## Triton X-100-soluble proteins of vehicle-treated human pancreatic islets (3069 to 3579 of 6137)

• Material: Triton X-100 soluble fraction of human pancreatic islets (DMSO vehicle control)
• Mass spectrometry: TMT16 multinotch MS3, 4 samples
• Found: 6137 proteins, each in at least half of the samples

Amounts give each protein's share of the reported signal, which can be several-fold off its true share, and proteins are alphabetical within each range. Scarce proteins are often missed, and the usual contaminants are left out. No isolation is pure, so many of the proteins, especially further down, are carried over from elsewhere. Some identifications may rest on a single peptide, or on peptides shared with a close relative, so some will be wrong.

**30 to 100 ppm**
gene name	protein name
A1CF	APOBEC1 complementation factor
AAMDC	Mth938 domain-containing protein
ACSS1	Acetyl-coenzyme A synthetase 2-like, mitochondrial
AGT	Angiotensinogen
AIDA	Axin interactor, dorsalization-associated protein
AKAP8L	A-kinase anchor protein 8-like
ANKLE2	Ankyrin repeat and LEM domain-containing protein 2
APOE	Apolipoprotein E
ARHGEF2	Rho guanine nucleotide exchange factor 2
ATPAF1	ATP synthase mitochondrial F1 complex assembly factor 1
BCCIP	BRCA2 and CDKN1A-interacting protein
BCLAF1	Bcl-2-associated transcription factor 1
BGN	Biglycan
BID	BH3-interacting domain death agonist
BLOC1S1	Biogenesis of lysosome-related organelles complex 1 subunit 1
BORCS8	BLOC-1-related complex subunit 8
BRD9	Bromodomain-containing protein 9
C1GALT1	Glycoprotein-N-acetylgalactosamine 3-beta-galactosyltransferase 1
C7orf25	UPF0415 protein C7orf25
CARS2	Probable cysteine--tRNA ligase, mitochondrial
CCDC12	Coiled-coil domain-containing protein 12
CCDC50	Coiled-coil domain-containing protein 50
CCDC86	Coiled-coil domain-containing protein 86
CHM	Rab proteins geranylgeranyltransferase component A 1
CHUK	Inhibitor of nuclear factor kappa-B kinase subunit alpha
CLPTM1L	Lipid scramblase CLPTM1L
CLUH	Clustered mitochondria protein homolog
CNOT1	CCR4-NOT transcription complex subunit 1
CNTN1	Contactin-1
COL18A1	Collagen alpha-1(XVIII) chain
COMMD9	COMM domain-containing protein 9
COQ3	Ubiquinone biosynthesis O-methyltransferase, mitochondrial
COQ8A	Atypical kinase COQ8A, mitochondrial
CORO1C	Coronin-1C
CSNK2A2	Casein kinase II subunit alpha'
CTPS1	CTP synthase 1
CUL2	Cullin-2
DCAF7	DDB1- and CUL4-associated factor 7
DDX23	Probable ATP-dependent RNA helicase DDX23
DTX3L	E3 ubiquitin-protein ligase DTX3L
DUOX2	Dual oxidase 2
EGFR	Epidermal growth factor receptor
ELMO2	Engulfment and cell motility protein 2
FAM120C	Constitutive coactivator of PPAR-gamma-like protein 2
FDFT1	Squalene synthase
FGD4	FYVE, RhoGEF and PH domain-containing protein 4
FLOT1	Flotillin-1
FN1	Fibronectin
HDAC6	Protein deacetylase HDAC6
HLCS	Biotin--protein ligase
HYI	Putative hydroxypyruvate isomerase
IDI1	Isopentenyl-diphosphate Delta-isomerase 1
IGF2	Insulin-like growth factor 2
IMPA2	Inositol monophosphatase 2
KLHL41	Kelch-like protein 41
LACTB2	Endoribonuclease LACTB2
LIPA	Lysosomal acid lipase/cholesteryl ester hydrolase
LOXL4	Lysyl oxidase homolog 4
LUC7L	Putative RNA-binding protein Luc7-like 1
LYSMD2	LysM and putative peptidoglycan-binding domain-containing protein 2
MADD	MAP kinase-activating death domain protein
MAL2	Protein MAL2
MAN1B1	Endoplasmic reticulum mannosyl-oligosaccharide 1,2-alpha-mannosidase
MAPKAPK2	MAP kinase-activated protein kinase 2
MICU2	Calcium uptake protein 2, mitochondrial
MOB4	MOB-like protein phocein
MOV10	Helicase MOV-10
MPDU1	Mannose-P-dolichol utilization defect 1 protein
MPP1	55 kDa erythrocyte membrane protein
MRI1	Methylthioribose-1-phosphate isomerase
MRPL18	Large ribosomal subunit protein uL18m
MRPL32	Large ribosomal subunit protein bL32m
MRPL43	Large ribosomal subunit protein mL43
MRPS11	Small ribosomal subunit protein uS11m
MRPS24	Small ribosomal subunit protein uS3m
MTX3	Metaxin-3
NDUFA3	NADH dehydrogenase [ubiquinone] 1 alpha subcomplex subunit 3
NECTIN2	Nectin-2
NMRAL1	NmrA-like family domain-containing protein 1
PACS1	Phosphofurin acidic cluster sorting protein 1
PARP9	Protein mono-ADP-ribosyltransferase PARP9
PAXX	Protein PAXX
PEX19	Peroxisomal biogenesis factor 19
PHLDB2	Pleckstrin homology-like domain family B member 2
PICK1	PRKCA-binding protein
PIGK	GPI-anchor transamidase
PPFIA1	Liprin-alpha-1
PPIL3	Peptidyl-prolyl cis-trans isomerase-like 3
PPP1CC	Serine/threonine-protein phosphatase PP1-gamma catalytic subunit
PPP1R37	Protein phosphatase 1 regulatory subunit 37
PPP4R3A	Serine/threonine-protein phosphatase 4 regulatory subunit 3A
PRRC2A	Protein PRRC2A
PRXL2B	Prostamide/prostaglandin F synthase
PSMF1	Proteasome inhibitor PI31 subunit
PTBP3	Polypyrimidine tract-binding protein 3
RAB26	Ras-related protein Rab-26
RAB33B	Ras-related protein Rab-33B
RABEP1	Rab GTPase-binding effector protein 1
RABL3	Rab-like protein 3
RALGAPA1	Ral GTPase-activating protein subunit alpha-1
RBM26	RNA-binding protein 26
RFC1	Replication factor C subunit 1
RIDA	2-iminobutanoate/2-iminopropanoate deaminase
RNF20	E3 ubiquitin-protein ligase BRE1A
ROGDI	Protein rogdi homolog
RPS6KA1	Ribosomal protein S6 kinase alpha-1
RTKN	Rhotekin
S100B	Protein S100-B
SAFB	Scaffold attachment factor B1
SAP30BP	SAP30-binding protein
SART1	U4/U6.U5 tri-snRNP-associated protein 1
SCAMP5	Secretory carrier-associated membrane protein 5
SCYL2	SCY1-like protein 2
SEH1L	Nucleoporin SEH1
SELENOT	Thioredoxin reductase-like selenoprotein T
SERPINB9	Serpin B9
SERPINF1	Pigment epithelium-derived factor
SHARPIN	Sharpin
SIRT5	NAD-dependent protein deacylase sirtuin-5, mitochondrial
SLC25A46	Mitochondrial outer membrane protein SLC25A46
SLC4A1AP	Kanadaptin
SLC4A7	Sodium bicarbonate cotransporter 3
SMAP1	Stromal membrane-associated protein 1
SNRNP40	U5 small nuclear ribonucleoprotein 40 kDa protein
SPATS2L	SPATS2-like protein
STAMBP	STAM-binding protein
STAU1	Double-stranded RNA-binding protein Staufen homolog 1
STOM	Stomatin
STX8	Syntaxin-8
TACSTD2	Tumor-associated calcium signal transducer 2
TATDN1	Deoxyribonuclease TATDN1
TBC1D15	TBC1 domain family member 15
THTPA	Thiamine-triphosphatase
TLE5	TLE family member 5
TLK2	Serine/threonine-protein kinase tousled-like 2
TMEM165	Putative divalent cation/proton antiporter TMEM165
TTLL12	Tubulin--tyrosine ligase-like protein 12
TUBAL3	Tubulin alpha chain-like 3
TUBB6	Tubulin beta-6 chain
TXNDC9	Thioredoxin domain-containing protein 9
UBE3C	Ubiquitin-protein ligase E3C
UQCC1	Ubiquinol-cytochrome c reductase complex assembly factor 1
VAV2	Guanine nucleotide exchange factor VAV2
VSNL1	Visinin-like protein 1
WDR13	WD repeat-containing protein 13
WDR82	WD repeat-containing protein 82
ZNF330	Zinc finger protein 330

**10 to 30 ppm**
gene	protein
ABRAXAS2	BRISC complex subunit Abraxas 2
ACSF3	Malonate--CoA ligase ACSF3, mitochondrial
ACSM3	Acyl-coenzyme A synthetase ACSM3, mitochondrial
ACSS2	Acetyl-coenzyme A synthetase, cytoplasmic
ADD3	Gamma-adducin
ADO	2-aminoethanethiol dioxygenase
AGPAT3	1-acyl-sn-glycerol-3-phosphate acyltransferase gamma
AHCYL2	Adenosylhomocysteinase 3
AK4	Adenylate kinase 4, mitochondrial
AKR1C2	Aldo-keto reductase family 1 member C2
ALDH1A3	Retinaldehyde dehydrogenase 3
ALDH1L2	Mitochondrial 10-formyltetrahydrofolate dehydrogenase
ANKRD13A	Ankyrin repeat domain-containing protein 13A
APOC2	Apolipoprotein C-II
ARAF	Serine/threonine-protein kinase A-Raf
ARFGEF1	Brefeldin A-inhibited guanine nucleotide-exchange protein 1
ARMH3	Armadillo-like helical domain-containing protein 3
ASAP1	Arf-GAP with SH3 domain, ANK repeat and PH domain-containing protein 1
ASCC3	Activating signal cointegrator 1 complex subunit 3
ASH2L	Set1/Ash2 histone methyltransferase complex subunit ASH2
ASRGL1	Isoaspartyl peptidase/L-asparaginase
ATE1	Arginyl-tRNA--protein transferase 1
ATG16L1	Autophagy-related protein 16-1
BAD	Bcl2-associated agonist of cell death
BCKDK	Branched-chain alpha-ketoacid dehydrogenase kinase
BLOC1S3	Biogenesis of lysosome-related organelles complex 1 subunit 3
BORCS6	BLOC-1-related complex subunit 6
BORCS7	BLOC-1-related complex subunit 7
BRCC3	Lys-63-specific deubiquitinase BRCC36
C11orf68	UPF0696 protein C11orf68
C12orf57	Protein C10
C19orf25	UPF0449 protein C19orf25
C2CD5	C2 domain-containing protein 5
CAAP1	Caspase activity and apoptosis inhibitor 1
CACNA2D2	Voltage-dependent calcium channel subunit alpha-2/delta-2
CAMKK1	Calcium/calmodulin-dependent protein kinase kinase 1
CAPN7	Calpain-7
CCZ1B	Vacuolar fusion protein CCZ1 homolog B
CD276	CD276 antigen
CD34	Hematopoietic progenitor cell antigen CD34
CD99L2	CD99 antigen-like protein 2
CDC42BPA	Serine/threonine-protein kinase MRCK alpha
CDC42BPG	Serine/threonine-protein kinase MRCK gamma
CDC5L	Cell division cycle 5-like protein
CDIPT	CDP-diacylglycerol--inositol 3-phosphatidyltransferase
CDK11B	Cyclin-dependent kinase 11B
CDKN1B	Cyclin-dependent kinase inhibitor 1B
CDKN2AIP	CDKN2A-interacting protein
CGGBP1	CGG triplet repeat-binding protein 1
CHMP3	Charged multivesicular body protein 3
CHMP7	Charged multivesicular body protein 7
CHPF	Chondroitin sulfate synthase 2
CIB1	Calcium and integrin-binding protein 1
CLASP1	CLIP-associating protein 1
CMC1	COX assembly mitochondrial protein homolog
COBLL1	Cordon-bleu protein-like 1
COLGALT1	Procollagen galactosyltransferase 1
COMMD5	COMM domain-containing protein 5
COPS7B	COP9 signalosome complex subunit 7b
COQ5	2-methoxy-6-polyprenyl-1,4-benzoquinol methylase, mitochondrial
COQ7	NADPH-dependent 3-demethoxyubiquinone 3-hydroxylase, mitochondrial
CTNNA2	Catenin alpha-2
CTNNBL1	Beta-catenin-like protein 1
CTR9	RNA polymerase-associated protein CTR9 homolog
CTSH	Pro-cathepsin H
CUL1	Cullin-1
CYBC1	Cytochrome b-245 chaperone 1
CYFIP2	Cytoplasmic FMR1-interacting protein 2
CYP27A1	Sterol 26-hydroxylase, mitochondrial
DAG1	Dystroglycan 1
DBN1	Drebrin
DCAF1	DDB1- and CUL4-associated factor 1
DDHD2	Triacylglycerol hydrolase DDHD2
DDX49	Probable ATP-dependent RNA helicase DDX49
DEPTOR	DEP domain-containing mTOR-interacting protein
DERPC	Decreased expression in renal and prostate cancer protein
DHODH	Dihydroorotate dehydrogenase (quinone), mitochondrial
DHTKD1	2-oxoadipate dehydrogenase complex component E1
DIDO1	Death-inducer obliterator 1
DIS3	Exosome complex exonuclease RRP44
DNAJB12	DnaJ homolog subfamily B member 12
DNAJB2	DnaJ homolog subfamily B member 2
DNAJC13	DnaJ homolog subfamily C member 13
DNAJC6	Auxilin
DNASE2	Deoxyribonuclease-2-alpha
DTNBP1	Dysbindin
DYNLT1	Dynein light chain Tctex-type 1
EDC3	Enhancer of mRNA-decapping protein 3
EDC4	Enhancer of mRNA-decapping protein 4
EEFSEC	Selenocysteine-specific elongation factor
EIF1B	Eukaryotic translation initiation factor 1b
EIF2B5	Translation initiation factor eIF2B subunit epsilon
ELAC2	Zinc phosphodiesterase ELAC protein 2
ELOA	Elongin-A
ELP1	Elongator complex protein 1
ENAH	Protein enabled homolog
ERCC3	General transcription and DNA repair factor IIH helicase/translocase subunit XPB
ESRP1	Epithelial splicing regulatory protein 1
EXOSC1	Exosome complex component CSL4
F10	Coagulation factor X
F8A1	40-kDa huntingtin-associated protein
FAM20B	Glycosaminoglycan xylosylkinase
FCSK	L-fucose kinase
FIP1L1	Pre-mRNA 3'-end-processing factor FIP1
FOXG1	Forkhead box protein G1
FOXRED1	FAD-dependent oxidoreductase domain-containing protein 1
GALK1	Galactokinase
GAPVD1	GTPase-activating protein and VPS9 domain-containing protein 1
GCC1	GRIP and coiled-coil domain-containing protein 1
GDAP1L1	Ganglioside-induced differentiation-associated protein 1-like 1
GFM2	Ribosome-releasing factor 2, mitochondrial
GIPC1	PDZ domain-containing protein GIPC1
GK	Glycerol kinase
GLIPR2	Golgi-associated plant pathogenesis-related protein 1
GNAZ	Guanine nucleotide-binding protein G(z) subunit alpha
GOLT1B	Vesicle transport protein GOT1B
GPRIN3	G protein-regulated inducer of neurite outgrowth 3
GRK2	Beta-adrenergic receptor kinase 1
GSK3A	Glycogen synthase kinase-3 alpha
GSTA4	Glutathione S-transferase A4
GYS1	Glycogen [starch] synthase, muscle
H2BC11	Histone H2B type 1-J
H6PD	GDH/6PGL endoplasmic bifunctional protein
HERC4	Probable E3 ubiquitin-protein ligase HERC4
HIF1AN	Hypoxia-inducible factor 1-alpha inhibitor
HLA-DRA	HLA class II histocompatibility antigen, DR alpha chain
HMBS	Porphobilinogen deaminase
HNRNPCL1	Heterogeneous nuclear ribonucleoprotein C-like 1
HSD17B7	3-keto-steroid reductase/17-beta-hydroxysteroid dehydrogenase 7
HSPB6	Heat shock protein beta-6
IFIT3	Interferon-induced protein with tetratricopeptide repeats 3
IFIT5	Interferon-induced protein with tetratricopeptide repeats 5
IFT74	Intraflagellar transport protein 74 homolog
IGSF8	Immunoglobulin superfamily member 8
ING1	Inhibitor of growth protein 1
INSR	Insulin receptor
ISG15	Ubiquitin-like protein ISG15
ITCH	E3 ubiquitin-protein ligase Itchy homolog
ITIH3	Inter-alpha-trypsin inhibitor heavy chain H3
JAGN1	Protein jagunal homolog 1
KIAA2013	Uncharacterized protein KIAA2013
LAMB1	Laminin subunit beta-1
LBR	Delta(14)-sterol reductase LBR
LEO1	RNA polymerase-associated protein LEO1
LIMCH1	LIM and calponin homology domains-containing protein 1
LMAN2L	VIP36-like protein
LMNB1	Lamin-B1
LMO7	LIM domain only protein 7
LPCAT1	Lysophosphatidylcholine acyltransferase 1
LRSAM1	E3 ubiquitin-protein ligase LRSAM1
LSR	Lipolysis-stimulated lipoprotein receptor
LTF	Lactotransferrin
MAN2B2	Epididymis-specific alpha-mannosidase
MARK2	Serine/threonine-protein kinase MARK2
MBLAC2	Acyl-coenzyme A thioesterase MBLAC2
METTL26	Methyltransferase-like 26
MGST1	Microsomal glutathione S-transferase 1
MICAL1	[F-actin]-monooxygenase MICAL1
MIPEP	Mitochondrial intermediate peptidase
MMS19	MMS19 nucleotide excision repair protein homolog
MOB2	MOB kinase activator 2
MRPL10	Large ribosomal subunit protein uL10m
MRPL22	Large ribosomal subunit protein uL22m
MRPL27	Large ribosomal subunit protein bL27m
MRPS12	Small ribosomal subunit protein uS12m
MRPS16	Small ribosomal subunit protein bS16m
MRPS18A	Large ribosomal subunit protein mL66
MRPS25	Small ribosomal subunit protein mS25
MRPS28	Small ribosomal subunit protein bS1m
MRPS6	Small ribosomal subunit protein bS6m
MTMR7	Phosphatidylinositol-3-phosphate phosphatase MTMR7
MVK	Mevalonate kinase
MYH11	Myosin-11
MYH16	Putative uncharacterized protein MYH16
MYL9	Myosin regulatory light polypeptide 9
MYLK	Myosin light chain kinase, smooth muscle
NAT14	Probable N-acetyltransferase 14
NDUFA11	NADH dehydrogenase [ubiquinone] 1 alpha subcomplex subunit 11
NDUFV3	NADH dehydrogenase [ubiquinone] flavoprotein 3, mitochondrial
NECAP2	Adaptin ear-binding coat-associated protein 2
NECTIN1	Nectin-1
NEDD4L	E3 ubiquitin-protein ligase NEDD4-like
NELFA	Negative elongation factor A
NELFE	Negative elongation factor E
NFKB2	Nuclear factor NF-kappa-B p100 subunit
NIBAN1	Protein Niban 1
NMNAT3	Nicotinamide/nicotinic acid mononucleotide adenylyltransferase 3
NOMO1	BOS complex subunit NOMO1
NOP56	Nucleolar protein 56
NOVA2	RNA-binding protein Nova-2
NPC1	NPC intracellular cholesterol transporter 1
NR3C1	Glucocorticoid receptor
NRCAM	Neuronal cell adhesion molecule
NUBPL	Iron-sulfur cluster transfer protein NUBPL
NUDT16L1	Tudor-interacting repair regulator protein
NUP54	Nucleoporin p54
OGA	Protein O-GlcNAcase
OGFR	Opioid growth factor receptor
OGT	UDP-N-acetylglucosamine--peptide N-acetylglucosaminyltransferase 110 kDa subunit
OLFM2	Noelin-2
OLFM4	Olfactomedin-4
P2RX4	P2X purinoceptor 4
P3H1	Prolyl 3-hydroxylase 1
P4HA2	Prolyl 4-hydroxylase subunit alpha-2
PAPOLA	Poly(A) polymerase alpha
PARD3	Partitioning defective 3 homolog
PARS2	Probable proline--tRNA ligase, mitochondrial
PAWR	PRKC apoptosis WT1 regulator protein
PDLIM3	PDZ and LIM domain protein 3
PDLIM4	PDZ and LIM domain protein 4
PELO	Protein pelota homolog
PEX1	Peroxisomal ATPase PEX1
PGAP1	GPI inositol-deacylase
PGAP4	GPI-N-acetylgalactosamine transferase PGAP4
PGM2L1	Glucose 1,6-bisphosphate synthase
PHC2	Polyhomeotic-like protein 2
PHKA2	Phosphorylase b kinase regulatory subunit alpha, liver isoform
PIP4K2B	Phosphatidylinositol 5-phosphate 4-kinase type-2 beta
PITPNM1	Membrane-associated phosphatidylinositol transfer protein 1
PKN1	Serine/threonine-protein kinase N1
PLOD1	Procollagen-lysine,2-oxoglutarate 5-dioxygenase 1
PLSCR1	Phospholipid scramblase 1
PNLIP	Pancreatic triacylglycerol lipase
PODXL	Podocalyxin
POLR2C	DNA-directed RNA polymerase II subunit RPB3
PPIL4	Peptidyl-prolyl cis-trans isomerase-like 4
PPM1E	Protein phosphatase 1E
PPM1L	Protein phosphatase 1L
PPOX	Protoporphyrinogen oxidase
PPP1R8	Nuclear inhibitor of protein phosphatase 1
PPP2R5A	Serine/threonine-protein phosphatase 2A 56 kDa regulatory subunit alpha isoform
PPP2R5E	Serine/threonine-protein phosphatase 2A 56 kDa regulatory subunit epsilon isoform
PPP3CB	Serine/threonine-protein phosphatase 2B catalytic subunit beta isoform
PRTFDC1	Phosphoribosyltransferase domain-containing protein 1
PSMB8	Proteasome subunit beta type-8
PSMG1	Proteasome assembly chaperone 1
PTER	N-acetyltaurine hydrolase
PTGR3	Prostaglandin reductase 3
PTPRJ	Receptor-type tyrosine-protein phosphatase eta
PUM1	Pumilio homolog 1
PVR	Poliovirus receptor
PYCR1	Pyrroline-5-carboxylate reductase 1, mitochondrial
PYGL	Glycogen phosphorylase, liver form
RAB6B	Ras-related protein Rab-6B
RAB9A	Ras-related protein Rab-9A
RABEP2	Rab GTPase-binding effector protein 2
RALGAPB	Ral GTPase-activating protein subunit beta
RAP2B	Ras-related protein Rap-2b
RAPH1	Ras-associated and pleckstrin homology domains-containing protein 1
RASA1	Ras GTPase-activating protein 1
RBKS	Ribokinase
RBM17	Splicing factor 45
RCN2	Reticulocalbin-2
RDH13	Retinol dehydrogenase 13
RETSAT	All-trans-retinol 13,14-reductase
RFK	Riboflavin kinase
RIPK1	Receptor-interacting serine/threonine-protein kinase 1
RMND1	Required for meiotic nuclear division protein 1 homolog
RNF113A	E3 ubiquitin-protein ligase RNF113A
RNF114	E3 ubiquitin-protein ligase RNF114
RNF40	E3 ubiquitin-protein ligase BRE1B
RNMT	mRNA cap guanine-N(7) methyltransferase
RPRD1A	Regulation of nuclear pre-mRNA domain-containing protein 1A
RPTOR	Regulatory-associated protein of mTOR
RTL8C	Retrotransposon Gag-like protein 8C
SCAF4	SR-related and CTD-associated factor 4
SCLY	Selenocysteine lyase
SDCBP	Syntenin-1
SELENOI	Ethanolaminephosphotransferase 1
SELENOM	Selenoprotein M
SFT2D3	Vesicle transport protein SFT2C
SHFL	Shiftless antiviral inhibitor of ribosomal frameshifting protein
SHROOM2	Protein Shroom2
SIAE	Sialate O-acetylesterase
SIRT3	NAD-dependent protein deacetylase sirtuin-3, mitochondrial
SLC27A4	Long-chain fatty acid transport protein 4
SLC43A2	Large neutral amino acids transporter small subunit 4
SMAD4	Mothers against decapentaplegic homolog 4
SMAD5	Mothers against decapentaplegic homolog 5
SMARCE1	SWI/SNF-related matrix-associated actin-dependent regulator of chromatin subfamily E member 1
SMN1	Survival motor neuron protein
SMPDL3B	Acid sphingomyelinase-like phosphodiesterase 3b
SNAP25	Synaptosomal-associated protein 25
SNAP29	Synaptosomal-associated protein 29
SNAPIN	SNARE-associated protein Snapin
SNF8	Vacuolar-sorting protein SNF8
SNTB2	Beta-2-syntrophin
SPATS2	Spermatogenesis-associated serine-rich protein 2
SPCS1	Signal peptidase complex subunit 1
SPINT1	Kunitz-type protease inhibitor 1
SPTB	Spectrin beta chain, erythrocytic
SRBD1	S1 RNA-binding domain-containing protein 1
SRPK1	SRSF protein kinase 1
SRPK2	SRSF protein kinase 2
SRRM2	Serine/arginine repetitive matrix protein 2
SRSF10	Serine/arginine-rich splicing factor 10
ST14	Suppressor of tumorigenicity 14 protein
STAU2	Double-stranded RNA-binding protein Staufen homolog 2
STK3	Serine/threonine-protein kinase 3
STK38L	Serine/threonine-protein kinase 38-like
STX16	Syntaxin-16
STX6	Syntaxin-6
SUN2	SUN domain-containing protein 2
SUOX	Sulfite oxidase, mitochondrial
SYNJ2	Synaptojanin-2
SYNRG	Synergin gamma
SYTL4	Synaptotagmin-like protein 4
SYVN1	E3 ubiquitin-protein ligase synoviolin
TATDN3	Deoxyribonuclease TATDN3
TBC1D17	TBC1 domain family member 17
TBC1D4	TBC1 domain family member 4
TBCD	Tubulin-specific chaperone D
TCAF2	TRPM8 channel-associated factor 2
TCEAL2	Transcription elongation factor A protein-like 2
TCEAL6	Transcription elongation factor A protein-like 6
THBS1	Thrombospondin-1
THRAP3	Thyroid hormone receptor-associated protein 3
TIA1	Cytotoxic granule associated RNA binding protein TIA1
TIMM8A	Mitochondrial import inner membrane translocase subunit Tim8 A
TIMMDC1	Complex I assembly factor TIMMDC1, mitochondrial
TMCC3	Transmembrane and coiled-coil domain protein 3
TMCO1	Calcium load-activated calcium channel
TMEM192	Transmembrane protein 192
TMEM230	Transmembrane protein 230
TMEM68	DGAT1/2-independent enzyme synthesizing storage lipids
TMPPE	Transmembrane protein with metallophosphoesterase domain
TMTC3	Protein O-mannosyl-transferase TMTC3
TNPO2	Transportin-2
TOR1A	Torsin-1A
TPRG1L	Tumor protein p63-regulated gene 1-like protein
TRAPPC1	Trafficking protein particle complex subunit 1
TRAPPC11	Trafficking protein particle complex subunit 11
TRAPPC2L	Trafficking protein particle complex subunit 2-like protein
TRIM2	Tripartite motif-containing protein 2
TRMT6	tRNA (adenine(58)-N(1))-methyltransferase non-catalytic subunit TRM6
TRMU	Mitochondrial tRNA-specific 2-thiouridylase 1
TTC39A	Tetratricopeptide repeat protein 39A
TTC8	Tetratricopeptide repeat protein 8
TUBA1C	Tubulin alpha-1C chain
TUSC2	Tumor suppressor candidate 2
U2SURP	U2 snRNP-associated SURP motif-containing protein
UAP1	UDP-N-acetylhexosamine pyrophosphorylase
UBE2H	Ubiquitin-conjugating enzyme E2 H
UBTF	Nucleolar transcription factor 1
USP10	Ubiquitin carboxyl-terminal hydrolase 10
USP39	Ubiquitin carboxyl-terminal hydrolase 39
UTRN	Utrophin
VCPIP1	Deubiquitinating protein VCPIP1
VIPAS39	Spermatogenesis-defective protein 39 homolog
VLDLR	Very low-density lipoprotein receptor
VPS35L	VPS35 endosomal protein-sorting factor-like
VWA8	von Willebrand factor A domain-containing protein 8
WAC	WW domain-containing adapter protein with coiled-coil
WARS2	Tryptophan--tRNA ligase, mitochondrial
WBP11	WW domain-binding protein 11
WDR7	WD repeat-containing protein 7
XRCC1	DNA repair protein XRCC1
YBX3	Y-box-binding protein 3
YIPF4	Protein YIPF4
YIPF6	Protein YIPF6
YTHDF2	YTH domain-containing family protein 2
ZDHHC13	Palmitoyltransferase ZDHHC13
ZFYVE21	Zinc finger FYVE domain-containing protein 21
ZPR1	Zinc finger protein ZPR1